Plasmodium falciparum PF3D7_1447200 (Transcription initiation factor IIF subunit alpha)

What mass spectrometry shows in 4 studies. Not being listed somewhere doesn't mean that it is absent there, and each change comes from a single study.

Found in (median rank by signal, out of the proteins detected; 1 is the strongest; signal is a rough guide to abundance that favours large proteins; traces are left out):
* cultured cells [no. 1200 of 3800 (2 studies, 1100 to 1400)]
* cultured cells (Plasmodium falciparum with Homo sapiens) [no. 1100 of 2500 (1 study)]
* gametocytes [no. 1900 of 4300 (1 study)]
* asexual blood stage (Plasmodium falciparum with Homo sapiens) [no. 2900 of 5900 (1 study)]

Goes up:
* DPL deletion vs wild type, day 9, in Plasmodium falciparum IGP2 gametocytes in cultured human red blood cells: 1.7x (n=4)